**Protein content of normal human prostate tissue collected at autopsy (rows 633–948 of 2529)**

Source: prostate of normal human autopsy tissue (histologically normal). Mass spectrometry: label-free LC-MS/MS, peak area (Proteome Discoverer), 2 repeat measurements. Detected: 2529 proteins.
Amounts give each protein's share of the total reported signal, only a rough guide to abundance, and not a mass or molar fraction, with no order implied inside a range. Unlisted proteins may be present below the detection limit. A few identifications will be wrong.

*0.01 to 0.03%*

| gene | accession | description |
| --- | --- | --- |
| A1BG | P04217 | Alpha-1B-glycoprotein |
| ACADVL | P49748 | Very long-chain specific acyl-CoA dehydrogenase, mitochondrial |
| ACOT9 | Q9Y305 | Acyl-coenzyme A thioesterase 9, mitochondrial |
| ADAM10 | O14672 | Disintegrin and metalloproteinase domain-containing protein 10 |
| AFM | P43652 | Afamin |
| AGRN | O00468 | Agrin |
| AGT | P01019 | Angiotensinogen |
| AK3 | Q9UIJ7 | GTP:AMP phosphotransferase AK3, mitochondrial |
| ALDH6A1 | Q02252 | Methylmalonate-semialdehyde/malonate-semialdehyde dehydrogenase [acylating], mitochondrial |
| ARF4 | P18085 | ADP-ribosylation factor 4 |
| ARF5 | P84085 | ADP-ribosylation factor 5 |
| ARHGAP1 | Q07960 | Rho GTPase-activating protein 1 |
| ARPC2 | O15144 | Actin-related protein 2/3 complex subunit 2 |
| ATP2A2 | P16615 | Sarcoplasmic/endoplasmic reticulum calcium ATPase 2 |
| ATP5PF | P18859 | ATP synthase peripheral stalk subunit F6, mitochondrial |
| ATP6V1A | P38606 | V-type proton ATPase catalytic subunit A |
| BIN1 | O00499 | Myc box-dependent-interacting protein 1 |
| C7 | P10643 | Complement component C7 |
| C9 | P02748 | Complement component C9 |
| CANX | P27824 | Calnexin |
| CAPZA2 | P47755 | F-actin-capping protein subunit alpha-2 |
| CAPZB | P47756 | F-actin-capping protein subunit beta |
| CAT | P04040 | Catalase |
| CD38 | P28907 | ADP-ribosyl cyclase/cyclic ADP-ribose hydrolase 1 |
| CDH1 | P12830 | Cadherin-1 |
| CEP131 | Q9UPN4 | Centrosomal protein of 131 kDa |
| CFD | P00746 | Complement factor D |
| CFHR2 | P36980 | Complement factor H-related protein 2 |
| CLEC3B | P05452 | Tetranectin |
| CLIC4 | Q9Y696 | Chloride intracellular channel protein 4 |
| CNN2 | Q99439 | Calponin-2 |
| CNN3 | Q15417 | Calponin-3 |
| CNTNAP2 | Q9UHC6 | Contactin-associated protein-like 2 |
| COPS3 | Q9UNS2 | COP9 signalosome complex subunit 3 |
| CORO1C | Q9ULV4 | Coronin-1C |
| CPNE3 | O75131 | Copine-3 |
| CST3 | P01034 | Cystatin-C |
| CTNNA1 | P35221 | Catenin alpha-1 |
| CYC1 | P08574 | Cytochrome c1, heme protein, mitochondrial |
| DDAH1 | O94760 | N(G),N(G)-dimethylarginine dimethylaminohydrolase 1 |
| DLAT | P10515 | Dihydrolipoyllysine-residue acetyltransferase component of pyruvate dehydrogenase complex, mitochondrial |
| DLD | P09622 | Dihydrolipoyl dehydrogenase, mitochondrial |
| DPP7 | Q9UHL4 | Dipeptidyl peptidase 2 |
| DPYS | Q14117 | Dihydropyrimidinase |
| DSTN | P60981 | Destrin |
| DUSP3 | P51452 | Dual specificity protein phosphatase 3 |
| EEF1G | P26641 | Elongation factor 1-gamma |
| EFEMP1 | Q12805 | EGF-containing fibulin-like extracellular matrix protein 1 |
| EIF5 | P55010 | Eukaryotic translation initiation factor 5 |
| EIF5A | P63241 | Eukaryotic translation initiation factor 5A-1 |
| EPHX1 | P07099 | Epoxide hydrolase 1 |
| ETFB | P38117 | Electron transfer flavoprotein subunit beta |
| F11R | Q9Y624 | Junctional adhesion molecule A |
| FERMT1 | Q9BQL6 | Fermitin family homolog 1 |
| FIS1 | Q9Y3D6 | Mitochondrial fission 1 protein |
| FKBP4 | Q02790 | Peptidyl-prolyl cis-trans isomerase FKBP4 |
| FSTL1 | Q12841 | Follistatin-related protein 1 |
| FUS | P35637 | RNA-binding protein FUS |
| GANAB | Q14697 | Neutral alpha-glucosidase AB |
| GBP1 | P32455 | Guanylate-binding protein 1 |
| GDF15 | Q99988 | Growth/differentiation factor 15 |
| GLRX | P35754 | Glutaredoxin-1 |
| GNS | P15586 | N-acetylglucosamine-6-sulfatase |
| GPD1L | Q8N335 | Glycerol-3-phosphate dehydrogenase 1-like protein |
| GSTT1 | P30711 | Glutathione S-transferase theta-1 |
| HADH | Q16836 | Hydroxyacyl-coenzyme A dehydrogenase, mitochondrial |
| HADHB | P55084 | Trifunctional enzyme subunit beta, mitochondrial |
| HARS1 | P12081 | Histidine--tRNA ligase, cytoplasmic |
| HDGF | P51858 | Hepatoma-derived growth factor |
| HEBP1 | Q9NRV9 | Heme-binding protein 1 |
| HEXB | P07686 | Beta-hexosaminidase subunit beta |
| HIBADH | P31937 | 3-hydroxyisobutyrate dehydrogenase, mitochondrial |
| HKDC1 | Q2TB90 | Hexokinase HKDC1 |
| HLA-A | P04439 | HLA class I histocompatibility antigen, A alpha chain |
| HLA-C | P10321 | HLA class I histocompatibility antigen, C alpha chain |
| HMGN2 | P05204 | Non-histone chromosomal protein HMG-17 |
| HNMT | P50135 | Histamine N-methyltransferase |
| HNRNPA1 | P09651 | Heterogeneous nuclear ribonucleoprotein A1 |
| HP1BP3 | Q5SSJ5 | Heterochromatin protein 1-binding protein 3 |
| HSD17B12 | Q53GQ0 | Very-long-chain 3-oxoacyl-CoA reductase |
| HSDL2 | Q6YN16 | Hydroxysteroid dehydrogenase-like protein 2 |
| HSPB6 | O14558 | Heat shock protein beta-6 |
| HUWE1 | Q7Z6Z7 | E3 ubiquitin-protein ligase HUWE1 |
| IGFBP5 | P24593 | Insulin-like growth factor-binding protein 5 |
| IGHA2 | P01877 | Immunoglobulin heavy constant alpha 2 |
| IQGAP2 | Q13576 | Ras GTPase-activating-like protein IQGAP2 |
| ITIH1 | P19827 | Inter-alpha-trypsin inhibitor heavy chain H1 |
| KRT14 | P02533 | Keratin, type I cytoskeletal 14 |
| KRT15 | P19012 | Keratin, type I cytoskeletal 15 |
| KRT222 | Q8N1A0 | Keratin-like protein KRT222 |
| KRT77 | Q7Z794 | Keratin, type II cytoskeletal 1b |
| LAMC1 | P11047 | Laminin subunit gamma-1 |
| LMNB2 | Q03252 | Lamin-B2 |
| LSM2 | Q9Y333 | U6 snRNA-associated Sm-like protein LSm2 |
| MACROH2A1 | O75367 | Core histone macro-H2A.1 |
| MAOA | P21397 | Amine oxidase [flavin-containing] A |
| MAPK1 | P28482 | Mitogen-activated protein kinase 1 |
| MAPK3 | P27361 | Mitogen-activated protein kinase 3 |
| MAPRE1 | Q15691 | Microtubule-associated protein RP/EB family member 1 |
| MARCKS | P29966 | Myristoylated alanine-rich C-kinase substrate |
| MCCC2 | Q9HCC0 | Methylcrotonoyl-CoA carboxylase beta chain, mitochondrial |
| MYDGF | Q969H8 | Myeloid-derived growth factor |
| MYO1C | O00159 | Unconventional myosin-Ic |
| NACA | E9PAV3 | Nascent polypeptide-associated complex subunit alpha, muscle-specific form |
| NAGLU | P54802 | Alpha-N-acetylglucosaminidase |
| NAPA | P54920 | Alpha-soluble NSF attachment protein |
| NDRG1 | Q92597 | Protein NDRG1 |
| NOL3 | O60936 | Nucleolar protein 3 |
| NPM1 | P06748 | Nucleophosmin |
| NQO2 | P16083 | Ribosyldihydronicotinamide dehydrogenase [quinone] |
| NUCB2 | P80303 | Nucleobindin-2 |
| OLA1 | Q9NTK5 | Obg-like ATPase 1 |
| OXCT1 | P55809 | Succinyl-CoA:3-ketoacid coenzyme A transferase 1, mitochondrial |
| PABPC4 | Q13310 | Polyadenylate-binding protein 4 |
| PAGE4 | O60829 | P antigen family member 4 |
| PARVA | Q9NVD7 | Alpha-parvin |
| PDAP1 | Q13442 | 28 kDa heat- and acid-stable phosphoprotein |
| PDLIM7 | Q9NR12 | PDZ and LIM domain protein 7 |
| PEBP4 | Q96S96 | Phosphatidylethanolamine-binding protein 4 |
| PFKL | P17858 | ATP-dependent 6-phosphofructokinase, liver type |
| PHB2 | Q99623 | Prohibitin-2 |
| PITPNA | Q00169 | Phosphatidylinositol transfer protein alpha isoform |
| PKD1L1 | Q8TDX9 | Polycystin-1-like protein 1 |
| PLIN3 | O60664 | Perilipin-3 |
| PPM1A | P35813 | Protein phosphatase 1A |
| PPP1R14A | Q96A00 | Protein phosphatase 1 regulatory subunit 14A |
| PPP1R7 | Q15435 | Protein phosphatase 1 regulatory subunit 7 |
| PRCP | P42785 | Lysosomal Pro-X carboxypeptidase |
| PRKACB | P22694 | cAMP-dependent protein kinase catalytic subunit beta |
| PRKAR2A | P13861 | cAMP-dependent protein kinase type II-alpha regulatory subunit |
| PSMA1 | P25786 | Proteasome subunit alpha type-1 |
| PSMA2 | P25787 | Proteasome subunit alpha type-2 |
| PSMA4 | P25789 | Proteasome subunit alpha type-4 |
| PSMB4 | P28070 | Proteasome subunit beta type-4 |
| PSMB5 | P28074 | Proteasome subunit beta type-5 |
| PSMB6 | P28072 | Proteasome subunit beta type-6 |
| PTBP1 | P26599 | Polypyrimidine tract-binding protein 1 |
| PZP | P20742 | Pregnancy zone protein |
| QDPR | P09417 | Dihydropteridine reductase |
| RAB2A | P61019 | Ras-related protein Rab-2A |
| RAB2B | Q8WUD1 | Ras-related protein Rab-2B |
| RAB5A | P20339 | Ras-related protein Rab-5A |
| RAB5B | P61020 | Ras-related protein Rab-5B |
| RAB5C | P51148 | Ras-related protein Rab-5C |
| RBMXL2 | O75526 | RNA-binding motif protein, X-linked-like-2 |
| RNASET2 | O00584 | Ribonuclease T2 |
| RPL13A | P40429 | Large ribosomal subunit protein uL13 |
| RPL15 | P61313 | Large ribosomal subunit protein eL15 |
| RPL27 | P61353 | Large ribosomal subunit protein eL27 |
| RPL3 | P39023 | Large ribosomal subunit protein uL3 |
| RPL32 | P62910 | Large ribosomal subunit protein eL32 |
| RPL4 | P36578 | Large ribosomal subunit protein uL4 |
| RPL5 | P46777 | Large ribosomal subunit protein uL18 |
| RPN1 | P04843 | Dolichyl-diphosphooligosaccharide--protein glycosyltransferase subunit 1 |
| RPN2 | P04844 | Dolichyl-diphosphooligosaccharide--protein glycosyltransferase subunit 2 |
| RPS19 | P39019 | Small ribosomal subunit protein eS19 |
| RPS4Y1 | P22090 | Small ribosomal subunit protein eS4, Y isoform 1 |
| RRAS | P10301 | Ras-related protein R-Ras |
| RRBP1 | Q9P2E9 | Ribosome-binding protein 1 |
| RSU1 | Q15404 | Ras suppressor protein 1 |
| RTN4 | Q9NQC3 | Reticulon-4 |
| SCARB2 | Q14108 | Lysosome membrane protein 2 |
| SEC22B | O75396 | Vesicle-trafficking protein SEC22b |
| SERBP1 | Q8NC51 | SERPINE1 mRNA-binding protein 1 |
| SERPINF1 | P36955 | Pigment epithelium-derived factor |
| SLMAP | Q14BN4 | Sarcolemmal membrane-associated protein |
| SPAG9 | O60271 | C-Jun-amino-terminal kinase-interacting protein 4 |
| SPON2 | Q9BUD6 | Spondin-2 |
| SRI | P30626 | Sorcin |
| TACSTD2 | P09758 | Tumor-associated calcium signal transducer 2 |
| TCP1 | P17987 | T-complex protein 1 subunit alpha |
| TMPO | P42167 | Lamina-associated polypeptide 2, isoforms beta/gamma |
| TNS1 | Q9HBL0 | Tensin-1 |
| TPT1 | P13693 | Translationally-controlled tumor protein |
| TRMT10C | Q7L0Y3 | tRNA methyltransferase 10 homolog C |
| TXNRD1 | Q16881 | Thioredoxin reductase 1, cytoplasmic |
| UBE2L5 | A0A1B0GUS4 | Ubiquitin-conjugating enzyme E2 L5 |
| UCHL1 | P09936 | Ubiquitin carboxyl-terminal hydrolase isozyme L1 |
| UGP2 | Q16851 | UTP--glucose-1-phosphate uridylyltransferase |
| UQCRC1 | P31930 | Cytochrome b-c1 complex subunit 1, mitochondrial |
| UQCRC2 | P22695 | Cytochrome b-c1 complex subunit 2, mitochondrial |
| VAT1 | Q99536 | Synaptic vesicle membrane protein VAT-1 homolog |
| VCAN | P13611 | Versican core protein |
| VDAC2 | P45880 | Non-selective voltage-gated ion channel VDAC2 |
| VDAC3 | Q9Y277 | Non-selective voltage-gated ion channel VDAC3 |
| XPNPEP1 | Q9NQW7 | Xaa-Pro aminopeptidase 1 |
| XRCC6 | P12956 | X-ray repair cross-complementing protein 6 |

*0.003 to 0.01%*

| gene | accession | protein |
| --- | --- | --- |
| ABHD14B | Q96IU4 | Putative protein-lysine deacylase ABHD14B |
| ACAA1 | P09110 | 3-ketoacyl-CoA thiolase, peroxisomal |
| ADSL | P30566 | Adenylosuccinate lyase |
| AGL | P35573 | Glycogen debranching enzyme |
| AIMP2 | Q13155 | Aminoacyl tRNA synthase complex-interacting multifunctional protein 2 |
| AP1B1 | Q10567 | AP-1 complex subunit beta-1 |
| AP2B1 | P63010 | AP-2 complex subunit beta |
| APEH | P13798 | Acylamino-acid-releasing enzyme |
| APMAP | Q9HDC9 | Adipocyte plasma membrane-associated protein |
| ARHGEF40 | Q8TER5 | Rho guanine nucleotide exchange factor 40 |
| ARL6IP5 | O75915 | PRA1 family protein 3 |
| ARL8A | Q96BM9 | ADP-ribosylation factor-like protein 8A |
| ARL8B | Q9NVJ2 | ADP-ribosylation factor-like protein 8B |
| ARRB1 | P49407 | Beta-arrestin-1 |
| ASPA | P45381 | Aspartoacylase |
| ATIC | P31939 | Bifunctional purine biosynthesis protein ATIC |
| ATP5F1C | P36542 | ATP synthase F(1) complex subunit gamma, mitochondrial |
| ATP5F1D | P30049 | ATP synthase F(1) complex subunit delta, mitochondrial |
| ATP6V1E1 | P36543 | V-type proton ATPase subunit E 1 |
| AZU1 | P20160 | Azurocidin |
| BLMH | Q13867 | Bleomycin hydrolase |
| BLVRB | P30043 | Flavin reductase (NADPH) |
| BPNT1 | O95861 | 3'(2'),5'-bisphosphate nucleotidase 1 |
| BSG | P35613 | Basigin |
| C1QBP | Q07021 | Complement component 1 Q subcomponent-binding protein, mitochondrial |
| CA2 | P00918 | Carbonic anhydrase 2 |
| CAB39 | Q9Y376 | Calcium-binding protein 39 |
| CAB39L | Q9H9S4 | Calcium-binding protein 39-like |
| CALU | O43852 | Calumenin |
| CAVIN3 | Q969G5 | Caveolae-associated protein 3 |
| CD44 | P16070 | CD44 antigen |
| CNP | P09543 | 2',3'-cyclic-nucleotide 3'-phosphodiesterase |
| COMT | P21964 | Catechol O-methyltransferase |
| COPB1 | P53618 | Coatomer subunit beta |
| COPB2 | P35606 | Coatomer subunit beta' |
| COX5B | P10606 | Cytochrome c oxidase subunit 5B, mitochondrial |
| CPPED1 | Q9BRF8 | Serine/threonine-protein phosphatase CPPED1 |
| CPQ | Q9Y646 | Carboxypeptidase Q |
| CTBS | Q01459 | Di-N-acetylchitobiase |
| CTNNA2 | P26232 | Catenin alpha-2 |
| CYB5A | P00167 | Cytochrome b5 |
| CYB5R2 | Q6BCY4 | NADH-cytochrome b5 reductase 2 |
| DAD1 | P61803 | Dolichyl-diphosphooligosaccharide--protein glycosyltransferase subunit DAD1 |
| DDB1 | Q16531 | DNA damage-binding protein 1 |
| DECR1 | Q16698 | 2,4-dienoyl-CoA reductase [(3E)-enoyl-CoA-producing], mitochondrial |
| DHRS7 | Q9Y394 | Dehydrogenase/reductase SDR family member 7 |
| DPP3 | Q9NY33 | Dipeptidyl peptidase 3 |
| EEA1 | Q15075 | Early endosome antigen 1 |
| EIF3A | Q14152 | Eukaryotic translation initiation factor 3 subunit A |
| EIF3M | Q7L2H7 | Eukaryotic translation initiation factor 3 subunit M |
| EIF6 | P56537 | Eukaryotic translation initiation factor 6 |
| ERGIC1 | Q969X5 | Endoplasmic reticulum-Golgi intermediate compartment protein 1 |
| ETHE1 | O95571 | Persulfide dioxygenase ETHE1, mitochondrial |
| EWSR1 | Q01844 | RNA-binding protein EWS |
| FABP5 | Q01469 | Fatty acid-binding protein 5 |
| FAHD1 | Q6P587 | Oxaloacetate tautomerase FAHD1, mitochondrial |
| FAM81A | Q8TBF8 | Protein FAM81A |
| FBLN5 | Q9UBX5 | Fibulin-5 |
| FLOT1 | O75955 | Flotillin-1 |
| GATD3B | A0A0B4J2D5 | Glutamine amidotransferase-like class 1 domain-containing protein 3B, mitochondrial |
| GGCT | O75223 | Gamma-glutamylcyclotransferase |
| GGT1 | P19440 | Glutathione hydrolase 1 proenzyme |
| GLG1 | Q92896 | Golgi apparatus protein 1 |
| H2BC19P | Q6DRA6 | Putative histone H2B type 2-D |
| HEXA | P06865 | Beta-hexosaminidase subunit alpha |
| HGD | Q93099 | Homogentisate 1,2-dioxygenase |
| HLA-B | P01889 | HLA class I histocompatibility antigen, B alpha chain |
| HMGB1 | P09429 | High mobility group protein B1 |
| HNRNPLL | Q8WVV9 | Heterogeneous nuclear ribonucleoprotein L-like |
| HNRNPU | Q00839 | Heterogeneous nuclear ribonucleoprotein U |
| HSD17B4 | P51659 | Peroxisomal multifunctional enzyme type 2 |
| ISOC1 | Q96CN7 | Isochorismatase domain-containing protein 1 |
| ITGA1 | P56199 | Integrin alpha-1 |
| JCHAIN | P01591 | Immunoglobulin J chain |
| KRT1 | P04264 | Keratin, type II cytoskeletal 1 |
| KRT16 | P08779 | Keratin, type I cytoskeletal 16 |
| KRT20 | P35900 | Keratin, type I cytoskeletal 20 |
| LAMTOR5 | O43504 | Ragulator complex protein LAMTOR5 |
| LANCL1 | O43813 | Glutathione S-transferase LANCL1 |
| MECP2 | P51608 | Methyl-CpG-binding protein 2 |
| MIPOL1 | Q8TD10 | Mirror-image polydactyly gene 1 protein |
| MVP | Q14764 | Major vault protein |
| NDUFS1 | P28331 | NADH-ubiquinone oxidoreductase 75 kDa subunit, mitochondrial |
| NGRN | Q9NPE2 | Neugrin |
| NHERF1 | O14745 | Na(+)/H(+) exchange regulatory cofactor NHE-RF1 |
| NIF3L1 | Q9GZT8 | NIF3-like protein 1 |
| NUCB1 | Q02818 | Nucleobindin-1 |
| NUTF2 | P61970 | Nuclear transport factor 2 |
| OGDH | Q02218 | 2-oxoglutarate dehydrogenase complex component E1 |
| OTUB1 | Q96FW1 | Ubiquitin thioesterase OTUB1 |
| PAICS | P22234 | Bifunctional phosphoribosylaminoimidazole carboxylase/phosphoribosylaminoimidazole succinocarboxamide synthetase |
| PCCB | P05166 | Propionyl-CoA carboxylase beta chain, mitochondrial |
| PDCD4 | Q53EL6 | Programmed cell death protein 4 |
| PDXK | O00764 | Pyridoxal kinase |
| PEA15 | Q15121 | Astrocytic phosphoprotein PEA-15 |
| PICALM | Q13492 | Phosphatidylinositol-binding clathrin assembly protein |
| PLPBP | O94903 | Pyridoxal phosphate homeostasis protein |
| PLPP1 | O14494 | Phospholipid phosphatase 1 |
| PLS1 | Q14651 | Plastin-1 |
| POGLUT3 | Q7Z4H8 | Protein O-glucosyltransferase 3 |
| PSMA3 | P25788 | Proteasome subunit alpha type-3 |
| PSMB8 | P28062 | Proteasome subunit beta type-8 |
| RANBP1 | P43487 | Ran-specific GTPase-activating protein |
| RCN1 | Q15293 | Reticulocalbin-1 |
| RPL27A | P46776 | Large ribosomal subunit protein uL15 |
| RPL31 | P62899 | Large ribosomal subunit protein eL31 |
| RPS15A | P62244 | Small ribosomal subunit protein uS8 |
| RPS4X | P62701 | Small ribosomal subunit protein eS4, X isoform |
| RPS7 | P62081 | Small ribosomal subunit protein eS7 |
| RPS9 | P46781 | Small ribosomal subunit protein uS4 |
| SEC23B | Q15437 | Protein transport protein Sec23B |
| SERPINH1 | P50454 | Serpin H1 |
| SLC25A1 | P53007 | Tricarboxylate transport protein, mitochondrial |
| SQOR | Q9Y6N5 | Sulfide:quinone oxidoreductase, mitochondrial |
| SRSF3 | P84103 | Serine/arginine-rich splicing factor 3 |
| SRSF7 | Q16629 | Serine/arginine-rich splicing factor 7 |
| SSB | P05455 | Lupus La protein |
| STEAP2 | Q8NFT2 | Metalloreductase STEAP2 |
| SURF4 | O15260 | Surfeit locus protein 4 |
| SUSD2 | Q9UGT4 | Sushi domain-containing protein 2 |
| TCEAL3 | Q969E4 | Transcription elongation factor A protein-like 3 |
| TOM1 | O60784 | Target of Myb1 membrane trafficking protein |
| TSN | Q15631 | Translin |
| TUBB1 | Q9H4B7 | Tubulin beta-1 chain |
| TUBB8 | Q3ZCM7 | Tubulin beta-8 chain |
| TWF1 | Q12792 | Twinfilin-1 |
| TXNDC5 | Q8NBS9 | Thioredoxin domain-containing protein 5 |
| UFD1 | Q92890 | Ubiquitin recognition factor in ER-associated degradation protein 1 |
| VWA1 | Q6PCB0 | von Willebrand factor A domain-containing protein 1 |